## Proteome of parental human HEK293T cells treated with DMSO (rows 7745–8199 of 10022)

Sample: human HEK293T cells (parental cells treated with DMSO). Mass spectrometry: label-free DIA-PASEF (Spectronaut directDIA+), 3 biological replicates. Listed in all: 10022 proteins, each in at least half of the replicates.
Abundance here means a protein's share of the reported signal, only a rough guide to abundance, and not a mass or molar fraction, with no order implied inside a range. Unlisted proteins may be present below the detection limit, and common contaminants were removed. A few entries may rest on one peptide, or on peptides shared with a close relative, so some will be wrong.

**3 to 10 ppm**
ABCC10; AEN; AHDC1; AKAP7; ANAPC11; ANKRD16; ANTKMT; ARID4A; ATP5PF; B3GNT2; B4GALT2; B4GALT4; BET1L; BRF2; BTBD1; BTBD10; C15orf61.
C19orf12; C2CD2L; C5orf34; CACNA2D2; CAPG; CCDC120; CCDC18; CCDC32; CCNG1; CDC25A; CDIN1; CDK2AP1; CENPL; CEP120; CEP295; CERS4; CHCHD4.
CHIC2; CMTM3; COL14A1; COL1A2; COMMD8; CRACD; CRACR2A; CRAMP1; CSPG4; CYP26A1; DALRD3; DAP; DBF4; DEF8; DENND1A; DENND2B; DGKH.
DHRS3; DIPK1A; DNAJB9; DOCK5; DOCK8; DOP1A; DYRK2; E2F3; EDARADD; EFEMP1; EFNA5; EFNB3; EFR3B; EIF2AK1; EIF2AK3; ELMO1; ENOX2.
EPB41L4B; EPHA3; EPHB2; ERCC5; ETFRF1; FAAP24; FAM168B; FAM200C; FAM222B; FAM50B; FANCE; FBXL4; FBXW8; FCHSD1; FLT1; FOXG1; FOXJ2.
GAL; GALNT4; GAP43; GAS2L3; GATAD1; GCNT1; GGT3P/GGT1/GGT2P; GID8; GJC1; GLI3; GNB5; GNG12; GRAMD4; GRK3; HERC3; HERPUD2; HIVEP1.
HOMER3; HOXA9; HROB; IAPP; IFITM1/IFITM3/IFITM2; ISL2; KANK2; KANSL2; KIF13A; KLC3; KLF12; KLF3; KLHL20; LAMA5; LAPTM4B; LDAF1; LIPE.
LIPT1; LRRC28; LYZ; MAF; MAFB; MAGEF1; MANSC1; MAP3K6; MARK4; MARVELD2; MAST3; MCEE; MEA1; MED29; MEF2C; MEIS2; MGAT5.
MICAL1; MINDY1; MLX; MPND; MSRB3; MTBP; MTERF2; MTRES1; MTSS2; MTUS1; MUTYH; MXI1; NBEA; NBEAL2; NBPF26; NCOA4; NDRG4.
NEIL3; NEO1; NFIX; NFKBIA; NFKBIL1; NPTX1; NRXN3; NUDT18; NUDT6; NXPH4; OAF; ORMDL3; P3H2; PABPC3; PCDHGC3; PDE1B; PDE8A.
PELI2; PEX11G; PHF12; PHLDA3; PIGP; PIGW; PIK3CB; PIM1/PIM3; PLEKHG4; PLSCR3; PLTP; PNMA6A; PNPLA4; PODXL2; POLH; POSTN; POTEI.
PPP1R3E; PPP2R5B; PRDM6; PRKCQ; PRR36; PRXL2B; PTPDC1; PTPRJ; PUSL1; RAB38; RAD51D; RASA4; RASSF5; RASSF7; RBAK; RBM48; REEP1.
RETREG1; REXO1; RHOBTB3; RHOF; RIT1; RNF128; RNF13; RNF146; RNF167; RNF26; RPS6KA6; RTTN; RUNDC1; RWDD2A; SAC3D1; SAMD10; SAMD8.
SAMTOR; SCIN; SELENOH; SEMA4C; SERAC1; SFR1; SH3BP2; SH3BP5; SH3BP5L; SH3RF1; SIAE; SIKE1; SIM1/SIM2; SKI; SLC18B1; SLC25A28; SLC25A36.
SLC39A8; SLC46A3; SLC49A4; SLC7A11; SLF2; SLIT1; SMUG1; SNAPC1; SNAPIN; SNX13; SNX25; SOX2; SOX9; SPATA33; SPHK2; SRRD; STAT6.
STIMATE; STK35; STON2; SVIP; TAFAZZIN; TBC1D12; TBC1D16; TBX2; TCEA2; TEDC2; TGFBR3; THBS4; TIMM8A; TLE5; TM2D2; TMEM129; TMEM231.
TMEM243; TMEM39B; TMEM50B; TMEM67; TMOD2; TNKS; TOR2A; TRPM4; TSHZ3; TTC3; TTC31; TTC7A; TWSG1; TYRO3; UBE2Q2; UBL3; UNC5C.
VCAN; VPS13B; VWA1; WDFY2; WSB1; XYLT2; YIPF2; ZBTB18; ZBTB24; ZBTB7A; ZCCHC12; ZCCHC14; ZDHHC14; ZFP62; ZFPM1; ZKSCAN4; ZMIZ2.
ZMYM6; ZMYND11; ZMYND19; ZNF121; ZNF189; ZNF195; ZNF235; ZNF385A; ZNF511; ZNF518A; ZNF518B; ZNF536; ZNF561; ZNF664; ZNF747; ZNFX1; ZNG1F.
ZSCAN25; ZSCAN29.

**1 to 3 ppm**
ABCA3; ABHD17A; ATL1; ATP13A2; ATXN7L2; AZGP1; BET1; BMPR1A; C1orf159; C1orf226; CCDC71; CCM2; CCNE2; CCNQ; CCPG1; CDX2; CLCN6; CLDN12.
COL2A1; CYP2U1; DCBLD1; DENND5A; DIP2C; DTNB; DTWD1; DTX3L; E2F5; EDNRA; EGFL7; ENKD1; EOLA1; ESRRG; FAM53B; FAM53C; FAN1; FBXW2.
FBXW4; FBXW5; FOXP2; FRS2; GALNT3; GAREM1; GGACT; GLI2; GNPTAB; GPATCH2L; GPR50; GSKIP; H2AX; HEXIM2; IFT43; INAVA; INSRR; IPP.
ITGB3BP; KLHL5; LAMA1; LRRC8D; LYSMD3; MAST2; MBNL3; MIEF2; MIIP; MR1; MT-ATP8; MTCL1; MYO10; NAT9; NDEL1; NDFIP2; NES; NFIC.
NIPA1; NOTCH1; NUDT14; ODAD2; OGFOD2; PALM3; PGM5; PIGN; PLPP1; PRKAG2; PXYLP1; RAB30; RAB4B; RAD54L; RHBDD3; RWDD2B; RWDD3; SEMA4B.
SETD6; SFT2D1; SLC22A5; SLC25A38; SLC25A53; SLC29A3; SLC2A13; SLC41A3; SLC9A8; SMIM1; SNAPC3; SPHK1; STK32C; STON1; SYTL4; TAF11; TBKBP1; TCHP.
TFE3; TFEB; TIGD5; TNFRSF10B; TPRA1; TRAK1; TRO; TRPM7; TSPAN31; UBXN2B; USP53; VPS37B; WHR1; WWTR1; ZDHHC2; ZNF268; ZNF45; ZNF521.
ZNF607; ZNF654; ZNF770; ZSWIM3.